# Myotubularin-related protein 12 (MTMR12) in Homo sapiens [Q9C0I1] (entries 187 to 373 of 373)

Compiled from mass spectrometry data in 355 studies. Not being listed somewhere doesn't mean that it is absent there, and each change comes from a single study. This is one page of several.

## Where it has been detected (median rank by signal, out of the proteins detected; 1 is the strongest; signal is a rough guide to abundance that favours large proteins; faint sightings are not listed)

CD4+CCR6+ T cells | #3500 of 5000 (1 study)
iPSC-derived neuronal cells | #4300 of 7600 (1 study)
NCI-H2030 cells | #4400 of 7900 (1 study)
T-REx-293 cells | #4700 of 8900 (1 study)
OECM-1 cells | #4000 of 6700 (1 study)
SW480 cells | #4400 of 7900 (1 study)
PNT1A cells | #3600 of 5300 (1 study)
MRC-5 cells (Homo sapiens with Simian adenovirus Y25 with Severe acute respiratory syndrome coronavirus 2) | #3800 of 5900 (1 study)
A549 cells | #4400 of 7700 (10 studies, middle half 3600 to 5100)
vertebra | #3800 of 5700 (1 study)
pancreatic islets | #4100 of 6900 (1 study)
HFFF-TERT fibroblasts (Homo sapiens with Human betaherpesvirus 5) | #4200 of 7000 (2 studies, 3700 to 4600)
BT-474 cells | #3900 of 6100 (3 studies, 1000 to 5200)
mesenchymal stem cells | #4300 of 7500 (1 study)
patient-derived tumoroids | #4100 of 6600 (1 study)
LP-1 cells | #4500 of 8100 (1 study)
U-937 cells | #3900 of 6100 (4 studies, 2800 to 4700)
MEG-01 cells | #4300 of 7400 (1 study)
MM.1S cells | #4200 of 7000 (3 studies, 2200 to 4500)
MV4-11 cells | #4200 of 7000 (4 studies, 3700 to 5300)
iPSC-derived neural cells | #4600 of 8300 (1 study)
1321N1 cells | #5200 of 11000 (1 study)
bronchial epithelial cells (Homo sapiens with Severe acute respiratory syndrome coronavirus 2) | #3700 of 5400 (1 study)
breast | #3900 of 5900 (1 study)
KYSE-270 cells | #4600 of 8300 (1 study)
iPSC-derived astrocytes (Homo sapiens with JC polyomavirus) | #4400 of 7600 (1 study)
HCT116 cells | #4400 of 7400 (7 studies, 4100 to 5200)
SUM159PT cells | #4100 of 6400 (3 studies, 1600 to 4400)
MM6 cells | #3900 of 5900 (1 study)
A431 cells | #4500 of 7900 (1 study)
THP-1 cells | #4000 of 6100 (3 studies, 3200 to 4500)
Huh7 cells (Homo sapiens with Severe acute respiratory syndrome coronavirus 2) | #4500 of 7600 (1 study)
KG-1a cells | #4000 of 6000 (1 study)
KG-1 cells | #4000 of 6000 (1 study)
HaCaT cells | #4700 of 8400 (3 studies, 3500 to 6100)
peripheral blood leukemia cells | #3900 of 5500 (1 study)
iPSC-derived cardiomyocytes | #4800 of 8600 (2 studies, 3600 to 6100)
SK-MEL-147 cells | #4700 of 8000 (1 study)
pancreatic neuroendocrine neoplasm | #4400 of 7000 (1 study)
A549-hACE2 cells | #4300 of 6700 (1 study)
skin organoid epidermis | #4400 of 7100 (1 study)
cultured cancer cells | #4800 of 8300 (1 study)
HFFF-TERT fibroblasts (Homo sapiens with human cytomegalovirus) | #4500 of 7300 (1 study)
lymphoma cell lines | #5100 of 9100 (1 study)
hESC-derived organoids | #4500 of 7200 (1 study)
LS174T cells | #4100 of 6000 (1 study)
1BR3-hTERT cells | #4600 of 7400 (1 study)
Merkel cell carcinoma xenograft tumor (Homo sapiens with Mus musculus) | #5500 of 11000 (1 study)
HAP1 cells | #4600 of 7200 (7 studies, 3100 to 5700)
cortical organoids | #4200 of 6100 (1 study)
kidney tubular epithelial cells | #5200 of 9200 (1 study)
A549-hACE2 cells (Homo sapiens with Severe acute respiratory syndrome coronavirus 2) | #4400 of 6700 (1 study)
glioblastoma cells | #5000 of 8700 (2 studies, 3400 to 6700)
GP2d cells | #4300 of 6200 (1 study)
HMy2.C1R cells | #4800 of 7700 (1 study)
melanoma cells | #4700 of 7400 (1 study)
cholangiocytes | #4700 of 7500 (1 study)
leukemic stem/progenitor cells | #4900 of 7800 (1 study)
QBI-293 cells | #4600 of 7000 (1 study)
A375 cells | #5100 of 8600 (2 studies, 4900 to 5400)
T24 cells | #4900 of 7700 (2 studies, 3900 to 5800)
HT-1080 cells | #5100 of 8500 (2 studies, 5000 to 5200)
SW1990 cells | #4700 of 7000 (1 study)
iPSC-derived neurons | #5100 of 8200 (2 studies, 4800 to 5300)
thoracic aorta | #4600 of 6800 (1 study)
SW1463 cells | #5200 of 8600 (1 study)
fibroblasts | #4800 of 7300 (1 study)
PSN1 cells | #5300 of 8900 (1 study)
ovarian tumor | #4800 of 7300 (3 studies, 4000 to 4900)
fibroblasts (Homo sapiens with Murine respirovirus) | #4800 of 7300 (1 study)
HEK293T cells | #5100 of 8100 (7 studies, 2500 to 6100)
DLD-1 cells | #5400 of 8900 (3 studies, 4400 to 5500)
NCI-H660 cells | #5600 of 9500 (1 study)
SH-SY5Y cells | #5600 of 9400 (2 studies, 4900 to 6300)
trophectoderm-like cells | #5400 of 8600 (1 study)
SNU-C5 cells | #5200 of 8000 (1 study)
BLM cells | #5100 of 7700 (1 study)
SK-N-BE(2) cells | #5100 of 7600 (1 study)
colon organoids | #5100 of 7500 (1 study)
SNU-C5 cells (Homo sapiens with Escherichia coli) | #5700 of 9100 (1 study)
IMR-90 cells | #5100 of 7500 (1 study)
HT-29 cells | #5800 of 9400 (2 studies, 5700 to 5900)
colorectal tumor | #6000 of 10000 (1 study)
A549 cells (Homo sapiens with Influenza A virus) | #5700 of 8800 (2 studies)
U-87 MG cells | #5400 of 7900 (2 studies, 5000 to 5800)
HEK293 Flp-In cells | #5600 of 8400 (1 study)
Mast97 cells | #5800 of 8700 (1 study)
mammary xenograft tumor (Homo sapiens with Mus musculus) | #5600 of 8100 (1 study)
prostate cancer cells | #6300 of 9600 (1 study)

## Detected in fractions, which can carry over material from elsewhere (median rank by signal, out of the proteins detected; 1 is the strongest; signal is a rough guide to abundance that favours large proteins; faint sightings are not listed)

plasma cells, cell surface | #850 of 3500 (1 study)

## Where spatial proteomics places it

nucleus (UniProt gives cytoplasm and sarcoplasmic reticulum) | U2OS cells, Flp-In 293 cells, CFBE41o- cells
cytosol | SGBS adipocytes, SGBS preadipocytes

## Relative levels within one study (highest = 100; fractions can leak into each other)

pleura cancer cell lines 100, haematopoietic and lymphoid cancer cell lines 73, thyroid cancer cells 70, biliary tract cancer cell lines 65, down to urinary tract cancer cells 34
HCC1569 cells 100, SK-BR-3 cells 68, HCC70 cells 58, HCC1954 cells 50, down to HCC1187 cells 37
HCC1419 cells 100, HCC1143 cells 72, BT-20 cells 70, MDA-MB-157 cells 60, down to CAL-51 cells 43
SET-2 cells 100, UT-7 cells 87, OCI-AML3 cells 81, RS4;11 cells 62, down to EOL-1 cells 11
COG-LL-402h cells 100, MN-60 cells 87, SEM cells 69, TALL-104 cells 67, down to NALM-6 cells 32
COR-L24 cells 100, KYSE-270 cells 63, TT cells 18
U2OS cells 100, RPE1 cells 88, HCT116 cells 52, HEK293T cells 49
NCI-H1975 cells 100, NCI-H2030 cells 63, MCF7 cells 59, A431 cells 59, down to LPS141 cells 19
HPAC cells 100, PANC-1 cells 59, MIA PaCa-2 cells 54, SW1990 cells 33, down to AsPC-1 cells 16
MOLM-16 cells 100, NOMO-1 cells 61, K562 cells 28

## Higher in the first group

CR-1-31-B (10 nM, 36 h) vs DMSO, in human A375 melanoma cells: 1.7× (n=4)
HSV-1 infection 36 h vs 0 h, in human gingival fibroblasts cultured in vitro: 1.6× (n=3)
HSV-1 infection 48 h vs 0 h, in human gingival fibroblasts cultured in vitro: 1.5× (n=3)
HSV-1 infection 72 h vs 0 h, in human gingival fibroblasts cultured in vitro: 1.5× (n=3)
gefitinib-resistant HCC827/GR vs parental HCC827, in human HCC827 lung adenocarcinoma cells: 2.2× (n=3)
iPSC 201B7 vs parental dermal fibroblasts, in human induced pluripotent stem cells 201B7 vs human dermal fibroblasts HDF1388 in culture: 2.4× (n=3)
apical-out suspension culture vs Matrigel culture, both in differentiation medium for 6 days, in human jejunal enteroids derived from adult stem cells: 4.1× (n=4)
differentiation day 3 (72 h) vs proliferating myoblasts (day -1), in immortalized human KM155C25 skeletal muscle satellite cells: 1.4× (n=3)
differentiation day 4 (96 h) vs proliferating myoblasts (day -1), in immortalized human KM155C25 skeletal muscle satellite cells: 1.7× (n=3)
MALAT1 knockdown vs negative control, in human LM3 hepatocellular carcinoma cells: 1.5× (n=3)
LNCaP prostate cancer cells vs benign RWPE-1 cells, both in MEM, in human LNCaP prostate cancer cells vs human RWPE-1 benign prostate epithelial cells: 1.6× (n=3)
10 nM R1881 vs ethanol vehicle, in human LNCaP cells grown in charcoal-stripped serum medium: 1.7× (n=3)
co-culture with neural progenitor cells vs spheroids alone, in human MCF-7 breast cancer cells FACS-sorted from 3D spheroids: 1.3× (n=4)
long-term estrogen-deprived (LTED) cells in their own estrogen-free medium vs parental cells in normal medium, in human MCF7 breast cancer cells: 1.7× (n=3)
tamoxifen-resistant (TAMR) cells with 4-hydroxytamoxifen vs parental cells in normal medium, in human MCF7 breast cancer cells: 1.8× (n=3)
long-term estrogen deprivation vs parental regular medium, in human MCF7 breast cancer cells: 1.7× (n=3)
day 10 vs day 1 of differentiation, without IGF1, in primary human myotubes differentiated in culture from skeletal muscle myoblasts in serum-free medium: 4.2× (n=4)
day 10 vs day 1 of differentiation, with IGF1, in primary human myotubes differentiated in culture from skeletal muscle myoblasts in serum-free medium: 2.3× (n=4)
PC3 prostate cancer cells vs benign RWPE-1 cells, both in MEM, in human PC3 prostate cancer cells vs human RWPE-1 benign prostate epithelial cells: 1.8× (n=3)
SW620 vs SW480 cells, in human SW620 colorectal adenocarcinoma cells vs human SW480 colorectal adenocarcinoma cells: 1.4× (n=3)
CPSF6 knockdown vs non-silencing control, both at 37 °C, in human U-2 OS osteosarcoma cells: 1.9× (n=4)
CPSF6 knockdown vs non-silencing control, both at 32 °C, in human U-2 OS osteosarcoma cells: 1.5× (n=4)
CPSF6 knockdown vs non-silencing control, both at 39 °C, in human U-2 OS osteosarcoma cells: 2.5× (n=4)
DON plus prostratin vs untreated, in human U937 promonocytic cells: 1.3× (n=3)

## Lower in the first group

dBET6-resistant vs parental, in human A1847 ovarian cancer cells: 1.7× (n=4)
thalidomide-degrader-resistant vs parental, in human A1847 ovarian cancer cells: 1.8× (n=4)
EBV infection (2 days) vs uninfected, in primary B cells isolated from human peripheral blood and cultured: 1.4× (n=3)
EBV infection (4 days) vs uninfected, in primary B cells isolated from human peripheral blood and cultured: 1.7× (n=3)
EBV infection (7 days) vs uninfected, in primary B cells isolated from human peripheral blood and cultured: 1.8× (n=3)
EBV infection (14 days) vs uninfected, in primary B cells isolated from human peripheral blood and cultured: 1.9× (n=3)
EBV infection (28 days) vs uninfected, in primary B cells isolated from human peripheral blood and cultured: 2× (n=3)
cortical organoids (IDMA medium) vs undifferentiated iPSCs, in 10-week cortical organoids differentiated from human induced pluripotent stem cells vs human induced pluripotent stem cells (UCLiOO017-A-1 line): 4.4× (n=3)
cortical organoids (BrainPhys medium) vs undifferentiated iPSCs, in 10-week cortical organoids differentiated from human induced pluripotent stem cells vs human induced pluripotent stem cells (UCLiOO017-A-1 line): 11× (n=3)
embryoid bodies vs iPSCs, in embryoid bodies differentiated from human hi12 iPSCs vs human hi12 induced pluripotent stem cells: 1.3× (n=3)
neoplastic parenchyma vs histologically healthy acinar parenchyma, in microdissected parenchymal regions of pancreas from pancreatic ductal adenocarcinoma patients: 2.2× (n=9)
invasive carcinoma vs FOXJ1-negative epithelium, in laser-microdissected epithelial cells from human fallopian tube lesions and high-grade serous carcinoma: 1.8× (n=6)
cerebral amyloid angiopathy vs non-demented controls (Braak 0-3), in frontal cortex tissue homogenates from human donors: 1.7× (n=5)
induced hepatocytes vs iPSCs, both control, in induced hepatocytes differentiated from human iPSCs in culture vs human induced pluripotent stem cells: 2.3× (n=5)
Ngn2-induced neurons (18 days) vs hiPSCs, in human hiPSC-derived Ngn2-induced neurons vs human hiPSCs: 1.8× (n=2)
day 2 vs day 0 of neuronal differentiation, in H9 human embryonic stem cells differentiating into induced neurons by NGN2 induction: 1.3× (n=2)
day 14 of neuronal induction vs undifferentiated iPSCs, in human iPSC-derived cells carrying doxycycline-inducible NGN2, cultured feeder-free: 1.8× (n=3)
day 60 vs day 5 of maturation, wild type, in human iPSC-derived cardiomyocytes: 3.1× (n=3)
day 21 of neuronal differentiation vs undifferentiated iPSCs, in human KOLF2.1J iPSCs differentiated into neurons in culture: 1.8× (n=5)
day 28 of neuronal differentiation vs undifferentiated iPSCs, in human KOLF2.1J iPSCs differentiated into neurons in culture: 3.2× (n=5)
day 1 vs day 0 of doxycycline-induced NGN3 differentiation, in human NGN3-inducible iPSC-derived neurons (NGN3m line) differentiated in culture: 1.5× (n=3)
day 3 vs day 0 of doxycycline-induced NGN3 differentiation, in human NGN3-inducible iPSC-derived neurons (NGN3m line) differentiated in culture: 1.6× (n=3)
day 5 vs day 0 of doxycycline-induced NGN3 differentiation, in human NGN3-inducible iPSC-derived neurons (NGN3m line) differentiated in culture: 1.6× (n=3)
day 7 of differentiation vs day 0 iPSCs, in human Ff-I01 iPSCs differentiated into hepatocyte-like cells in 2D culture: 2.4× (n=3)
day 9 of differentiation vs day 0 iPSCs, in human Ff-I01 iPSCs differentiated into hepatocyte-like cells in 2D culture: 2.4× (n=3)
day 11 of differentiation vs day 0 iPSCs, in human Ff-I01 iPSCs differentiated into hepatocyte-like cells in 2D culture: 2.7× (n=3)
day 13 of differentiation vs day 0 iPSCs, in human Ff-I01 iPSCs differentiated into hepatocyte-like cells in 2D culture: 3.1× (n=3); this study has 2 more such comparisons
acinar cell carcinoma vs normal, in formalin-fixed paraffin-embedded pancreas tissue from people: 1.6× (n=9)
pancreatoblastoma vs normal, in formalin-fixed paraffin-embedded pancreas tissue from people: 1.6× (n=9)
day 18 vs day 0 of neuronal induction, 2D culture, in human ReNcell neural stem cells differentiated into neurons: 2× (n=2)
day 18 vs day 0 of neuronal induction, 3D culture, in human ReNcell neural stem cells differentiated into neurons: 2× (n=2)
rosiglitazone vs DMSO (8 days), in in vitro differentiated human SGBS adipocytes: 1.5× (n=3)
Semliki Forest virus infection vs mock, in human THP-1 cells: 1.6× (n=4)
2% DMSO vs N2B27 medium without DMSO, in human naive pluripotent stem cells differentiated in 2D culture toward trophectoderm: 1.5×
H2O2 (20 min) vs untreated, in chromatin fraction of human U2OS cells: 2.2× (n=4)

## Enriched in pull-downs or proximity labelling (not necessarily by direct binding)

wild-type KRAS PhastID pull-down vs no-bait control, in PhastID proximity-labeling streptavidin pull-downs from human A549 cells: 10× (n=3)
KRAS G12D PhastID pull-down vs no-bait control, in PhastID proximity-labeling streptavidin pull-downs from human A549 cells: 4.7× (n=3)

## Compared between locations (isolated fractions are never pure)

nucleus vs cytosol, resting cells, in Homo sapiens CD4+ T cells: 3.7× lower (n=3)
membrane/organelle fraction vs cytosol, resting cells, in Homo sapiens CD4+ T cells: 2.3× lower (n=3)
foreskin fibroblasts vs H9 embryonic stem cells, in Homo sapiens: 1.4× lower (n=3)
foreskin fibroblasts vs HS980 embryonic stem cells, in Homo sapiens: 1.4× lower (n=3)
immortalized HCMEC/D3 cells vs primary HBMVEC, in Homo sapiens: 1.7× lower (n=3)
HepG2 cells vs PH5CH hepatocytes, in Homo sapiens: 2× higher (n=3)
skull vs pelvis, in Homo sapiens: 2.4× lower (n=15)

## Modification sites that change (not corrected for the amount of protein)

S564 phosphorylation (Q9C0I1): 10% serum (10 min) vs untreated, in human BT-474 cells: 1.7× lower (n=4)
S564 phosphorylation (Q9C0I1): 10% serum (10 min) vs untreated, in human DLD-1 cells: 1.5× lower (n=4)
S564 phosphorylation (Q9C0I1): doxycycline-induced KRAS G12D vs vehicle, in human iPSC-derived alveolar epithelial type 2 cells carrying doxycycline-inducible KRAS G12D: 1.4× lower (n=4)
S564 phosphorylation (Q9C0I1): cisplatin for 24 h vs untreated, V5-CT45 cells, in human OVCAR5 ovarian cancer cells: 2.2× lower (n=4)
S564 phosphorylation (Q9C0I1): GLP-1 (100 nM) vs buffer with 10 mM glucose, in human pancreatic islets from an organ donor: 1.9× lower (n=4)
S564 phosphorylation (Q9C0I1): USP7 inhibitor (2 h) vs untreated, in human retinal pigment epithelial cells: 1.9× higher (n=3)
S564 phosphorylation (Q9C0I1): USP7 inhibitor (4 h) vs untreated, in human retinal pigment epithelial cells: 2.2× higher (n=2)
S564 phosphorylation (Q9C0I1): okadaic acid vs untreated, in human retinal pigment epithelial cells: 2.5× higher (n=3)
S564 phosphorylation (Q9C0I1): DYRK1B-SFB overexpression (doxycycline, 36 h) vs DYRK1B control line, in human RPE1 epithelial cells: 1.7× higher (n=2)
S564 phosphorylation (Q9C0I1): differentiated adipocytes (solvent) vs preadipocytes, in differentiated human SGBS adipocytes at day 12 vs human SGBS preadipocytes: 2.1× higher (n=4)
S564 phosphorylation (Q9C0I1): 4 days vs 0 min of differentiation, in human pluripotent stem cells differentiating into cerebral organoids: 2× lower (n=4)
S564 phosphorylation (Q9C0I1): 8 days vs 0 min of differentiation, in human pluripotent stem cells differentiating into cerebral organoids: 1.4× lower (n=4)
S601 phosphorylation (Q9C0I1): CRP-XL (10 µg/ml, 5 min) vs resting, in washed blood platelets from healthy adult volunteers: 2.2× lower (n=5)
S716 phosphorylation (Q9C0I1): 10% serum (10 min) vs untreated, in human DLD-1 cells: 6.1× lower (n=4)
S716 phosphorylation (Q9C0I1): activation for 6 h vs unstimulated, in human Jurkat T cells: 2.1× lower (n=3)
S716 phosphorylation (Q9C0I1): activation for 18 h vs unstimulated, in human Jurkat T cells: 2.5× lower (n=3)
T568 phosphorylation (Q9C0I1): DYRK1B-SFB overexpression (doxycycline, 36 h) vs DYRK1B control line, in human RPE1 epithelial cells: 2.1× higher (n=2)